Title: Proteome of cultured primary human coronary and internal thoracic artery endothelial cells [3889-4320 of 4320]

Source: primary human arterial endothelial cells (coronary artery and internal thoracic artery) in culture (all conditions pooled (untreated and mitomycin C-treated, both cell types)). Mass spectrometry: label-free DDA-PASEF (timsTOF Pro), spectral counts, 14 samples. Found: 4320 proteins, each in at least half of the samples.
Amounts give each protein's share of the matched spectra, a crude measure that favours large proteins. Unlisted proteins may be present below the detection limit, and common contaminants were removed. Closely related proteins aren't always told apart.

Rank,Gene,Protein name,Share (ppm),Found in
3889,ARFIP2,Arfaptin-2,23,9/14
3890,MAFF,Transcription factor MafF,23,10/14
3891,ITPKB,Inositol-trisphosphate 3-kinase B,23,10/14
3892,CNOT2,CCR4-NOT transcription complex subunit 2,23,10/14
3893,TAB1,TGF-beta-activated kinase 1 and MAP3K7-binding protein 1,23,9/14
3894,RAPGEF2,Rap guanine nucleotide exchange factor 2,23,10/14
3895,SCRN3,Secernin-3,23,11/14
3896,PDE6D,"Retinal rod rhodopsin-sensitive cGMP 3',5'-cyclic phosphodiesterase subunit delta",23,11/14
3897,MAPKAP1,Target of rapamycin complex 2 subunit MAPKAP1,23,10/14
3898,PGF,Placenta growth factor,23,11/14
3899,AGPAT1,1-acyl-sn-glycerol-3-phosphate acyltransferase alpha,23,11/14
3900,DNM3,Dynamin-3,23,11/14
3901,GK,Glycerol kinase,23,11/14
3902,CDK6,Cyclin-dependent kinase 6,23,10/14
3903,UFSP2,Ufm1-specific protease 2,22,10/14
3904,RPRD2,Regulation of nuclear pre-mRNA domain-containing protein 2,22,11/14
3905,CDC123,Translation initiation factor eIF2 assembly protein,22,10/14
3906,AKAP13,A-kinase anchor protein 13,22,8/14
3907,PSEN1,Presenilin-1,22,11/14
3908,FARS2,"Phenylalanine--tRNA ligase, mitochondrial",22,9/14
3909,ASPSCR1,Tether containing UBX domain for GLUT4,22,9/14
3910,UNC119B,Protein unc-119 homolog B,22,10/14
3911,JMJD6,Bifunctional arginine demethylase and lysyl-hydroxylase JMJD6,22,9/14
3912,GTF3C4,General transcription factor 3C polypeptide 4,22,8/14
3913,RAB43,Ras-related protein Rab-43,22,9/14
3914,PTMS,Parathymosin,22,11/14
3915,ATRN,Attractin,22,10/14
3916,DYM,Dymeclin,22,11/14
3917,CD82,CD82 antigen,22,11/14
3918,SSNA1,Microtubule nucleation factor SSNA1,22,11/14
3919,ATRX,Transcriptional regulator ATRX,22,10/14
3920,POP4,Ribonuclease P protein subunit p29,22,9/14
3921,AAR2,Protein AAR2 homolog,22,9/14
3922,MECR,"Enoyl-[acyl-carrier-protein] reductase, mitochondrial",22,10/14
3923,PSMB9,Proteasome subunit beta type-9,22,7/14
3924,ABCC4,ATP-binding cassette sub-family C member 4,22,9/14
3925,BLOC1S2,Biogenesis of lysosome-related organelles complex 1 subunit 2,22,10/14
3926,MIA2,Melanoma inhibitory activity protein 2,22,9/14
3927,RBM34,RNA-binding protein 34,22,8/14
3928,SNX8,Sorting nexin-8,22,10/14
3929,VIRMA,Protein virilizer homolog,22,9/14
3930,AACS,Acetoacetyl-CoA synthetase,22,9/14
3931,DNAJA3,"DnaJ homolog subfamily A member 3, mitochondrial",22,10/14
3932,CCDC86,Coiled-coil domain-containing protein 86,21,9/14
3933,ARPC5L,Actin-related protein 2/3 complex subunit 5-like protein,21,8/14
3934,BPHL,Serine hydrolase BPHL,21,10/14
3935,APAF1,Apoptotic protease-activating factor 1,21,8/14
3936,KIRREL1,Kin of IRRE-like protein 1,21,10/14
3937,ZFP36L1,mRNA decay activator protein ZFP36L1,21,9/14
3938,KCTD9,BTB/POZ domain-containing protein KCTD9,21,9/14
3939,CDC23,Cell division cycle protein 23 homolog,21,7/14
3940,SMARCD2,SWI/SNF-related matrix-associated actin-dependent regulator of chromatin subfamily D member 2,21,7/14
3941,TMEM120A,Transmembrane protein 120A,21,10/14
3942,TMEM59,Transmembrane protein 59,21,9/14
3943,SRA1,Steroid receptor RNA activator 1,21,8/14
3944,CWC27,Spliceosome-associated protein CWC27 homolog,21,9/14
3945,KDM3B,Lysine-specific demethylase 3B,21,9/14
3946,SMAD3,Mothers against decapentaplegic homolog 3,21,10/14
3947,SAMD4A,Protein Smaug homolog 1,21,9/14
3948,CUTC,Copper homeostasis protein cutC homolog,21,10/14
3949,ATM,Serine-protein kinase ATM,21,10/14
3950,TCF4,Transcription factor 4,21,10/14
3951,MRPL20,Large ribosomal subunit protein bL20m,21,10/14
3952,KIDINS220,Kinase D-interacting substrate of 220 kDa,21,9/14
3953,TRABD,TraB domain-containing protein,21,9/14
3954,COMMD1,COMM domain-containing protein 1,21,9/14
3955,HIKESHI,Protein Hikeshi,20,9/14
3956,UNC80,Protein unc-80 homolog,20,10/14
3957,THBD,Thrombomodulin,20,9/14
3958,USP16,Ubiquitin carboxyl-terminal hydrolase 16,20,9/14
3959,CHMP1B,Charged multivesicular body protein 1b,20,10/14
3960,TRAF1,TNF receptor-associated factor 1,20,8/14
3961,SLC4A1AP,Kanadaptin,20,9/14
3962,FBXL18,F-box/LRR-repeat protein 18,20,8/14
3963,DPAGT1,UDP-N-acetylglucosamine--dolichyl-phosphate N-acetylglucosaminephosphotransferase,20,10/14
3964,VPS53,Vacuolar protein sorting-associated protein 53 homolog,20,10/14
3965,PHLDA1,Pleckstrin homology-like domain family A member 1,20,10/14
3966,NGLY1,Peptide-N(4)-(N-acetyl-beta-glucosaminyl)asparagine amidase,20,10/14
3967,RPP14,Ribonuclease P protein subunit p14,20,9/14
3968,GORASP1,Golgi reassembly-stacking protein 1,20,10/14
3969,FPGS,"Folylpolyglutamate synthase, mitochondrial",20,10/14
3970,GCHFR,GTP cyclohydrolase 1 feedback regulatory protein,20,8/14
3971,SYT11,Synaptotagmin-11,20,8/14
3972,XPA,DNA repair protein complementing XP-A cells,20,10/14
3973,CDK9,Cyclin-dependent kinase 9,20,10/14
3974,CST3,Cystatin-C,20,9/14
3975,GGACT,Gamma-glutamylaminecyclotransferase,20,10/14
3976,ERCC3,General transcription and DNA repair factor IIH helicase/translocase subunit XPB,20,8/14
3977,UBR5,E3 ubiquitin-protein ligase UBR5,20,10/14
3978,NUDT14,Uridine diphosphate glucose pyrophosphatase NUDT14,20,9/14
3979,TPRKB,EKC/KEOPS complex subunit TPRKB,20,9/14
3980,TRAF6,TNF receptor-associated factor 6,20,7/14
3981,SPRYD7,SPRY domain-containing protein 7,20,10/14
3982,NAT14,Probable N-acetyltransferase 14,20,9/14
3983,XPO4,Exportin-4,20,9/14
3984,RANBP9,Ran-binding protein 9,20,7/14
3985,GTPBP6,Putative GTP-binding protein 6,20,8/14
3986,MPHOSPH8,M-phase phosphoprotein 8,20,9/14
3987,DNAJB2,DnaJ homolog subfamily B member 2,20,10/14
3988,PDCL,Phosducin-like protein,20,10/14
3989,NARS2,Asparaginyl-tRNA synthetase,20,10/14
3990,SMG1,Serine/threonine-protein kinase SMG1,19,10/14
3991,MFN1,Mitofusin-1,19,9/14
3992,KDM1A,Lysine-specific histone demethylase 1A,19,10/14
3993,TSC22D2,TSC22 domain family protein 2,19,9/14
3994,SIRT3,"NAD-dependent protein deacetylase sirtuin-3, mitochondrial",19,10/14
3995,LMBRD1,Lysosomal cobalamin transport escort protein LMBD1,19,10/14
3996,ATP11A,Phospholipid-transporting ATPase IH,19,9/14
3997,ZC3H18,Zinc finger CCCH domain-containing protein 18,19,9/14
3998,ERI1,3'-5' exoribonuclease 1,19,10/14
3999,MAP1LC3A,Microtubule-associated protein 1 light chain 3 alpha,19,10/14
4000,COX6A1,"Cytochrome c oxidase subunit 6A1, mitochondrial",19,10/14
4001,DKK3,Dickkopf-related protein 3,19,7/14
4002,LDLRAP1,Low density lipoprotein receptor adapter protein 1,19,8/14
4003,MIF4GD,MIF4G domain-containing protein,19,8/14
4004,EIF2AK4,eIF-2-alpha kinase GCN2,19,8/14
4005,PTGS1,Prostaglandin G/H synthase 1,19,8/14
4006,TNFRSF12A,Tumor necrosis factor receptor superfamily member 12A,19,9/14
4007,CCDC12,Coiled-coil domain-containing protein 12,19,7/14
4008,BCKDHA,"2-oxoisovalerate dehydrogenase subunit alpha, mitochondrial",19,10/14
4009,CGNL1,Cingulin-like protein 1,19,7/14
4010,TSPAN15,Tetraspanin-15,19,8/14
4011,COL6A1,Collagen alpha-1(VI) chain,19,9/14
4012,TBC1D10B,TBC1 domain family member 10B,19,8/14
4013,IRF2BP2,Interferon regulatory factor 2-binding protein 2,19,8/14
4014,NFIC,Nuclear factor 1 C-type,19,9/14
4015,FAM171A1,Protein FAM171A1,19,9/14
4016,F8A1,40-kDa huntingtin-associated protein,19,10/14
4017,TELO2,Telomere length regulation protein TEL2 homolog,19,9/14
4018,CHLSN,Protein cholesin,19,9/14
4019,TBPL1,TATA box-binding protein-like 1,19,9/14
4020,DNAJC21,DnaJ homolog subfamily C member 21,19,8/14
4021,LAMA5,Laminin subunit alpha-5,19,8/14
4022,RHBDF1,Inactive rhomboid protein 1,19,7/14
4023,INTS9,Integrator complex subunit 9,19,9/14
4024,THOC5,THO complex subunit 5,19,8/14
4025,PKIG,cAMP-dependent protein kinase inhibitor gamma,19,9/14
4026,ENOSF1,Mitochondrial enolase superfamily member 1,19,9/14
4027,CALCOCO1,Calcium-binding and coiled-coil domain-containing protein 1,19,9/14
4028,CUSTOS,Protein CUSTOS,19,9/14
4029,THADA,tRNA (32-2'-O)-methyltransferase regulator THADA,19,9/14
4030,ELOVL1,Very long chain fatty acid elongase 1,19,9/14
4031,MOCS2,Molybdopterin synthase catalytic subunit,18,7/14
4032,C6orf120,UPF0669 protein C6orf120,18,9/14
4033,NMNAT1,Nicotinamide/nicotinic acid mononucleotide adenylyltransferase 1,18,7/14
4034,LRIG1,Leucine-rich repeats and immunoglobulin-like domains protein 1,18,8/14
4035,TRIM38,E3 ubiquitin-protein ligase TRIM38,18,8/14
4036,CLEC16A,Protein CLEC16A,18,9/14
4037,GABPA,GA-binding protein alpha chain,18,9/14
4038,NOL7,U3 small nucleolar RNA-associated protein NOL7,18,9/14
4039,QNG1,Queuosine 5'-phosphate N-glycosylase/hydrolase,18,9/14
4040,IGF2,Insulin-like growth factor 2,18,9/14
4041,NADK2,"NAD kinase 2, mitochondrial",18,9/14
4042,GATAD2A,Transcriptional repressor p66-alpha,18,8/14
4043,TOMM20,Mitochondrial import receptor subunit TOM20 homolog,18,9/14
4044,GTF2H4,General transcription factor IIH subunit 4,18,9/14
4045,ATP5F1E,"ATP synthase F(1) complex subunit epsilon, mitochondrial",18,7/14
4046,DCAF13,DDB1- and CUL4-associated factor 13,18,7/14
4047,SLFN11,Schlafen family member 11,18,9/14
4048,DPM3,Dolichol-phosphate mannosyltransferase subunit 3,17,9/14
4049,CCNH,Cyclin-H,17,9/14
4050,INTS13,Integrator complex subunit 13,17,9/14
4051,WBP2,WW domain-binding protein 2,17,7/14
4052,B3GALT6,"Beta-1,3-galactosyltransferase 6",17,9/14
4053,DES,Desmin,17,9/14
4054,RPS6KB1,Ribosomal protein S6 kinase beta-1,17,9/14
4055,DIDO1,Death-inducer obliterator 1,17,9/14
4056,SYNM,Synemin,17,7/14
4057,PACSIN3,Protein kinase C and casein kinase substrate in neurons protein 3,17,8/14
4058,TRAPPC12,Trafficking protein particle complex subunit 12,17,9/14
4059,COX17,Cytochrome c oxidase copper chaperone,17,9/14
4060,WDR13,WD repeat-containing protein 13,17,9/14
4061,NFKBIE,NF-kappa-B inhibitor epsilon,17,8/14
4062,ACOT8,Acyl-coenzyme A thioesterase 8,17,9/14
4063,HIGD1A,"HIG1 domain family member 1A, mitochondrial",17,8/14
4064,PEX5,Peroxisomal targeting signal 1 receptor,17,8/14
4065,TERF2IP,Telomeric repeat-binding factor 2-interacting protein 1,17,9/14
4066,APIP,Methylthioribulose-1-phosphate dehydratase,17,9/14
4067,TIMM8B,Mitochondrial import inner membrane translocase subunit Tim8 B,17,9/14
4068,MRTFB,Myocardin-related transcription factor B,17,9/14
4069,POLR1F,DNA-directed RNA polymerase I subunit RPA43,17,9/14
4070,KLC2,Kinesin light chain 2,17,8/14
4071,UBE2B,Ubiquitin-conjugating enzyme E2 B,17,9/14
4072,ASH2L,Set1/Ash2 histone methyltransferase complex subunit ASH2,17,9/14
4073,USP25,Ubiquitin carboxyl-terminal hydrolase 25,17,9/14
4074,BCL2L1,Bcl-2-like protein 1,17,9/14
4075,IGFBP4,Insulin-like growth factor-binding protein 4,17,8/14
4076,CLEC2B,C-type lectin domain family 2 member B,17,9/14
4077,APOO,MICOS complex subunit MIC26,17,9/14
4078,TRAF7,E3 ubiquitin-protein ligase TRAF7,17,9/14
4079,PPIC,Peptidyl-prolyl cis-trans isomerase C,17,9/14
4080,POLR3C,DNA-directed RNA polymerase III subunit RPC3,17,9/14
4081,RBM33,RNA-binding protein 33,17,9/14
4082,STARD3NL,STARD3 N-terminal-like protein,17,9/14
4083,ARGLU1,Arginine and glutamate-rich protein 1,17,9/14
4084,TMEM245,Transmembrane protein 245,17,9/14
4085,MSRB3,Methionine-R-sulfoxide reductase B3,17,9/14
4086,FADD,FAS-associated death domain protein,17,9/14
4087,CHPF2,Chondroitin sulfate glucuronyltransferase,17,8/14
4088,SASH1,SAM and SH3 domain-containing protein 1,17,9/14
4089,GGCX,Vitamin K-dependent gamma-carboxylase,17,8/14
4090,RNF214,RING finger protein 214,17,9/14
4091,RSL24D1,Probable ribosome biogenesis protein RLP24,17,9/14
4092,SCAF8,SR-related and CTD-associated factor 8,16,9/14
4093,ECD,Protein ecdysoneless homolog,16,7/14
4094,USP22,Ubiquitin carboxyl-terminal hydrolase 22,16,9/14
4095,SIRT5,"NAD-dependent protein deacylase sirtuin-5, mitochondrial",16,9/14
4096,UBE2F,NEDD8-conjugating enzyme UBE2F,16,8/14
4097,HEATR5A,HEAT repeat-containing protein 5A,16,9/14
4098,PEX3,Peroxisomal biogenesis factor 3,16,9/14
4099,HDGFL3,Hepatoma-derived growth factor-related protein 3,16,8/14
4100,AXL,Tyrosine-protein kinase receptor UFO,16,9/14
4101,KHDRBS3,"KH domain-containing, RNA-binding, signal transduction-associated protein 3",16,9/14
4102,NEDD4L,E3 ubiquitin-protein ligase NEDD4-like,16,9/14
4103,PREPL,Prolyl endopeptidase-like,16,8/14
4104,WDR70,WD repeat-containing protein 70,16,7/14
4105,C1D,Nuclear nucleic acid-binding protein C1D,16,9/14
4106,PCYOX1L,Prenylcysteine oxidase 1-like,16,9/14
4107,GLTP,Glycolipid transfer protein,16,8/14
4108,TXN2,"Thioredoxin, mitochondrial",16,8/14
4109,PRKAB1,5'-AMP-activated protein kinase subunit beta-1,16,9/14
4110,RAP2A,Ras-related protein Rap-2a,16,9/14
4111,SMARCAD1,SWI/SNF-related matrix-associated actin-dependent regulator of chromatin subfamily A containing DEAD/H box 1,16,9/14
4112,OGFOD1,Prolyl 3-hydroxylase OGFOD1,16,8/14
4113,SPC25,Kinetochore protein Spc25,16,8/14
4114,RFC3,Replication factor C subunit 3,16,8/14
4115,GXYLT1,Glucoside xylosyltransferase 1,16,7/14
4116,PSME3IP1,PSME3-interacting protein,16,8/14
4117,STEAP3,Metalloreductase STEAP3,15,7/14
4118,TMBIM1,Protein lifeguard 3,15,8/14
4119,POLR2J,DNA-directed RNA polymerase II subunit RPB11-a,15,8/14
4120,BECN1,Beclin-1,15,7/14
4121,DPH5,Diphthine methyl ester synthase,15,8/14
4122,TRMT112,Multifunctional methyltransferase subunit TRM112-like protein,15,8/14
4123,GBA2,Non-lysosomal glucosylceramidase,15,8/14
4124,DCAF7,DDB1- and CUL4-associated factor 7,15,8/14
4125,RABGAP1L,Rab GTPase-activating protein 1-like,15,8/14
4126,RGS20,Regulator of G-protein signaling 20,15,8/14
4127,GRB10,Growth factor receptor-bound protein 10,15,8/14
4128,DLG1,Disks large homolog 1,15,8/14
4129,CCPG1,Cell cycle progression protein 1,15,8/14
4130,HACL1,2-hydroxyacyl-CoA lyase 1,15,8/14
4131,UQCC1,Ubiquinol-cytochrome c reductase complex assembly factor 1,14,8/14
4132,CENPV,Centromere protein V,14,8/14
4133,TMEM41A,Transmembrane protein 41A,14,8/14
4134,UNC13B,Protein unc-13 homolog B,14,7/14
4135,MTIF2,"Translation initiation factor IF-2, mitochondrial",14,7/14
4136,IGF1R,Insulin-like growth factor 1 receptor,14,8/14
4137,DPP7,Dipeptidyl peptidase 2,14,7/14
4138,KDELR3,ER lumen protein-retaining receptor 3,14,8/14
4139,MBD3,Methyl-CpG-binding domain protein 3,14,8/14
4140,BGN,Biglycan,14,8/14
4141,NAA35,"N-alpha-acetyltransferase 35, NatC auxiliary subunit",14,8/14
4142,DPF2,Zinc finger protein ubi-d4,14,8/14
4143,OSBP2,Oxysterol-binding protein 2,14,8/14
4144,BSDC1,BSD domain-containing protein 1,14,7/14
4145,BRD3,Bromodomain-containing protein 3,14,8/14
4146,TBC1D23,TBC1 domain family member 23,14,8/14
4147,PRRC2A,Protein PRRC2A,14,8/14
4148,USP40,Ubiquitin carboxyl-terminal hydrolase 40,14,8/14
4149,FLCN,Folliculin,14,8/14
4150,WAPL,Wings apart-like protein homolog,14,8/14
4151,AGPAT3,1-acyl-sn-glycerol-3-phosphate acyltransferase gamma,14,8/14
4152,ABI2,Abl interactor 2,14,8/14
4153,TMEM87A,Transmembrane protein 87A,14,8/14
4154,ATXN3,Ataxin-3,14,8/14
4155,GALT,Galactose-1-phosphate uridylyltransferase,14,8/14
4156,ANKLE2,Ankyrin repeat and LEM domain-containing protein 2,14,8/14
4157,UBAC1,Ubiquitin-associated domain-containing protein 1,14,8/14
4158,LMO7,LIM domain only protein 7,14,8/14
4159,GLMP,Glycosylated lysosomal membrane protein,14,8/14
4160,CUL7,Cullin-7,14,8/14
4161,RACGAP1,Rac GTPase-activating protein 1,14,8/14
4162,RBPMS,RNA-binding protein with multiple splicing,14,7/14
4163,C17orf75,Protein Njmu-R1,14,8/14
4164,RNF113A,E3 ubiquitin-protein ligase RNF113A,14,7/14
4165,TOMM5,Mitochondrial import receptor subunit TOM5 homolog,14,8/14
4166,MRPS18C,Small ribosomal subunit protein bS18m,14,8/14
4167,POLR2D,DNA-directed RNA polymerase II subunit RPB4,14,7/14
4168,RNF114,E3 ubiquitin-protein ligase RNF114,14,8/14
4169,TM9SF1,Transmembrane 9 superfamily member 1,14,7/14
4170,GCC2,GRIP and coiled-coil domain-containing protein 2,14,8/14
4171,DTNBP1,Dysbindin,14,8/14
4172,TMEM65,Transmembrane protein 65,14,8/14
4173,RABL3,Rab-like protein 3,14,8/14
4174,POLR2G,DNA-directed RNA polymerase II subunit RPB7,14,8/14
4175,FCF1,rRNA-processing protein FCF1 homolog,14,8/14
4176,DMAP1,DNA methyltransferase 1-associated protein 1,14,8/14
4177,CERT1,Ceramide transfer protein,14,8/14
4178,RALBP1,RalA-binding protein 1,14,8/14
4179,SRBD1,S1 RNA-binding domain-containing protein 1,14,8/14
4180,MYZAP,Myocardial zonula adherens protein,14,8/14
4181,PALM,Paralemmin-1,14,8/14
4182,SYF2,Pre-mRNA-splicing factor SYF2,14,8/14
4183,PPAN,Suppressor of SWI4 1 homolog,14,8/14
4184,MTHFS,5-formyltetrahydrofolate cyclo-ligase,14,8/14
4185,MORC3,MORC family CW-type zinc finger protein 3,14,8/14
4186,GUF1,"Translation factor GUF1, mitochondrial",14,8/14
4187,RGS19,Regulator of G-protein signaling 19,14,8/14
4188,INTS14,Integrator complex subunit 14,14,8/14
4189,SHKBP1,SH3KBP1-binding protein 1,14,8/14
4190,C8orf33,UPF0488 protein C8orf33,14,8/14
4191,ERAL1,"GTPase Era, mitochondrial",14,8/14
4192,LEO1,RNA polymerase-associated protein LEO1,14,8/14
4193,BMP2K,BMP-2-inducible protein kinase,13,7/14
4194,RIOX1,Ribosomal oxygenase 1,13,8/14
4195,XIAP,E3 ubiquitin-protein ligase XIAP,13,8/14
4196,MARK2,Serine/threonine-protein kinase MARK2,13,8/14
4197,DDX51,ATP-dependent RNA helicase DDX51,13,8/14
4198,NUBPL,Iron-sulfur cluster transfer protein NUBPL,13,8/14
4199,STK38L,Serine/threonine-protein kinase 38-like,13,8/14
4200,SPC24,Kinetochore protein Spc24,13,8/14
4201,SLC30A9,"Proton-coupled zinc antiporter SLC30A9, mitochondrial",13,8/14
4202,TMEM259,Membralin,13,8/14
4203,GASK1B,Golgi-associated kinase 1B,13,8/14
4204,MED4,Mediator of RNA polymerase II transcription subunit 4,13,8/14
4205,NDUFAF7,"Protein arginine methyltransferase NDUFAF7, mitochondrial",13,7/14
4206,ALS2,Alsin,13,8/14
4207,RABGEF1,Rab5 GDP/GTP exchange factor,13,8/14
4208,ICMT,Protein-S-isoprenylcysteine O-methyltransferase,13,8/14
4209,FES,Tyrosine-protein kinase Fes/Fps,13,8/14
4210,RUFY3,Protein RUFY3,13,7/14
4211,ALG9,"Alpha-1,2-mannosyltransferase ALG9",13,8/14
4212,CDK7,Cyclin-dependent kinase 7,13,8/14
4213,UTP11,Probable U3 small nucleolar RNA-associated protein 11,13,8/14
4214,FRMD5,FERM domain-containing protein 5,13,8/14
4215,IFT27,Intraflagellar transport protein 27 homolog,13,7/14
4216,TRAFD1,TRAF-type zinc finger domain-containing protein 1,13,7/14
4217,UVRAG,UV radiation resistance-associated gene protein,13,7/14
4218,UBA7,Ubiquitin-like modifier-activating enzyme 7,13,7/14
4219,HACD2,Very-long-chain (3R)-3-hydroxyacyl-CoA dehydratase 2,12,7/14
4220,VPS13A,Intermembrane lipid transfer protein VPS13A,12,7/14
4221,ATF7,Cyclic AMP-dependent transcription factor ATF-7,12,7/14
4222,DDX19B,ATP-dependent RNA helicase DDX19B,12,7/14
4223,NFIB,Nuclear factor 1 B-type,12,7/14
4224,DAXX,Death domain-associated protein 6,12,7/14
4225,CCNYL1,Cyclin-Y-like protein 1,12,7/14
4226,TBC1D22A,TBC1 domain family member 22A,12,7/14
4227,TGOLN2,Trans-Golgi network integral membrane protein 2,12,7/14
4228,EDEM3,ER degradation-enhancing alpha-mannosidase-like protein 3,12,7/14
4229,EEF1A2,Elongation factor 1-alpha 2,12,7/14
4230,RBMXL1,"RNA binding motif protein, X-linked-like-1",12,7/14
4231,ASF1A,Histone chaperone ASF1A,12,7/14
4232,ARHGAP10,Rho GTPase-activating protein 10,12,7/14
4233,DAPK1,Death-associated protein kinase 1,12,7/14
4234,POM121C,Nuclear envelope pore membrane protein POM 121C,12,7/14
4235,CEP41,Centrosomal protein of 41 kDa,12,7/14
4236,UGCG,Ceramide glucosyltransferase,11,7/14
4237,UBE2G1,Ubiquitin-conjugating enzyme E2 G1,11,7/14
4238,THOC7,THO complex subunit 7,11,7/14
4239,FDX2,"Ferredoxin-2, mitochondrial",11,7/14
4240,ERGIC3,Endoplasmic reticulum-Golgi intermediate compartment protein 3,11,7/14
4241,TRAPPC2L,Trafficking protein particle complex subunit 2-like protein,11,7/14
4242,TCAF1,TRPM8 channel-associated factor 1,11,7/14
4243,CLIC2,Chloride intracellular channel protein 2,11,7/14
4244,SMYD5,Protein-lysine N-trimethyltransferase SMYD5,11,7/14
4245,TRMT5,tRNA (guanine(37)-N(1))-methyltransferase,11,7/14
4246,ETV6,Transcription factor ETV6,11,7/14
4247,NUMBL,Numb-like protein,11,7/14
4248,DRAP1,Dr1-associated corepressor,11,7/14
4249,RNF31,E3 ubiquitin-protein ligase RNF31,11,7/14
4250,TRIM56,E3 ubiquitin-protein ligase TRIM56,11,7/14
4251,TTI1,TELO2-interacting protein 1 homolog,11,7/14
4252,NLRX1,NLR family member X1,11,7/14
4253,ZNF787,Zinc finger protein 787,11,7/14
4254,EDIL3,EGF-like repeat and discoidin I-like domain-containing protein 3,11,7/14
4255,SCLY,Selenocysteine lyase,11,7/14
4256,ASRGL1,Isoaspartyl peptidase/L-asparaginase,11,7/14
4257,SYVN1,E3 ubiquitin-protein ligase synoviolin,11,7/14
4258,QTRT1,Queuine tRNA-ribosyltransferase catalytic subunit 1,11,7/14
4259,MOB2,MOB kinase activator 2,11,7/14
4260,GPATCH8,G patch domain-containing protein 8,11,7/14
4261,NFYC,Nuclear transcription factor Y subunit gamma,11,7/14
4262,FYTTD1,UAP56-interacting factor,11,7/14
4263,TRIM59,Tripartite motif-containing protein 59,11,7/14
4264,GULP1,PTB domain-containing engulfment adapter protein 1,11,7/14
4265,PRMT3,Protein arginine N-methyltransferase 3,11,7/14
4266,NCOA7,Nuclear receptor coactivator 7,11,7/14
4267,AP5B1,AP-5 complex subunit beta-1,11,7/14
4268,TFB2M,"Dimethyladenosine transferase 2, mitochondrial",11,7/14
4269,CHKB,Choline/ethanolamine kinase,11,7/14
4270,EHHADH,Peroxisomal bifunctional enzyme,11,7/14
4271,IRF2BPL,Probable E3 ubiquitin-protein ligase IRF2BPL,11,7/14
4272,LAPTM5,Lysosomal-associated transmembrane protein 5,11,7/14
4273,INPP5F,Phosphatidylinositide phosphatase SAC2,11,7/14
4274,ATE1,Arginyl-tRNA--protein transferase 1,11,7/14
4275,NT5C,"5'(3')-deoxyribonucleotidase, cytosolic type",11,7/14
4276,GEMIN7,Gem-associated protein 7,11,7/14
4277,UBL7,Ubiquitin-like protein 7,11,7/14
4278,ARSB,Arylsulfatase B,11,7/14
4279,WDR33,pre-mRNA 3' end processing protein WDR33,11,7/14
4280,RECK,Reversion-inducing cysteine-rich protein with Kazal motifs,11,7/14
4281,RCOR1,REST corepressor 1,11,7/14
4282,SPG7,Mitochondrial inner membrane m-AAA protease component paraplegin,11,7/14
4283,MINK1,Misshapen-like kinase 1,11,7/14
4284,ARPP19,cAMP-regulated phosphoprotein 19,11,7/14
4285,TBCEL,Tubulin-specific chaperone cofactor E-like protein,11,7/14
4286,MED18,Mediator of RNA polymerase II transcription subunit 18,11,7/14
4287,CAMKK2,Calcium/calmodulin-dependent protein kinase kinase 2,11,7/14
4288,KANK2,KN motif and ankyrin repeat domain-containing protein 2,11,7/14
4289,RSRC2,Arginine/serine-rich coiled-coil protein 2,11,7/14
4290,SPAG7,Sperm-associated antigen 7,11,7/14
4291,MAPKAPK3,MAP kinase-activated protein kinase 3,11,7/14
4292,RRS1,Ribosome biogenesis regulatory protein homolog,11,7/14
4293,RLIG1,RNA ligase 1,11,7/14
4294,RIN1,Ras and Rab interactor 1,11,7/14
4295,SBF1,Myotubularin-related protein 5,11,7/14
4296,GTF3C5,General transcription factor 3C polypeptide 5,11,7/14
4297,SRR,Serine racemase,11,7/14
4298,CSNK1G1,Casein kinase I isoform gamma-1,11,7/14
4299,ABCA3,Phospholipid-transporting ATPase ABCA3,11,7/14
4300,INTS7,Integrator complex subunit 7,11,7/14
4301,APTX,Aprataxin,11,7/14
4302,SMARCB1,SWI/SNF-related matrix-associated actin-dependent regulator of chromatin subfamily B member 1,11,7/14
4303,MNAT1,CDK-activating kinase assembly factor MAT1,11,7/14
4304,RPUSD2,Pseudouridylate synthase RPUSD2,11,7/14
4305,TSPAN6,Tetraspanin-6,11,7/14
4306,MPHOSPH6,M-phase phosphoprotein 6,11,7/14
4307,PARP12,Protein mono-ADP-ribosyltransferase PARP12,11,7/14
4308,TIMMDC1,"Complex I assembly factor TIMMDC1, mitochondrial",11,7/14
4309,MICU1,"Calcium uptake protein 1, mitochondrial",11,7/14
4310,CARD8,Caspase recruitment domain-containing protein 8,11,7/14
4311,TP53BP2,Apoptosis-stimulating of p53 protein 2,11,7/14
4312,LRRC14,Leucine-rich repeat-containing protein 14,11,7/14
4313,NSUN4,5-cytosine rRNA methyltransferase NSUN4,11,7/14
4314,ZNG1F,Zinc-regulated GTPase metalloprotein activator 1F,11,7/14
4315,MGAT4B,"Alpha-1,3-mannosyl-glycoprotein 4-beta-N-acetylglucosaminyltransferase B",11,7/14
4316,EYA3,Protein phosphatase EYA3,11,7/14
4317,FCHSD2,F-BAR and double SH3 domains protein 2,11,7/14
4318,METTL14,N(6)-adenosine-methyltransferase non-catalytic subunit METTL14,11,7/14
4319,ITFG1,T-cell immunomodulatory protein,11,7/14
4320,MRPS12,Small ribosomal subunit protein uS12m,11,7/14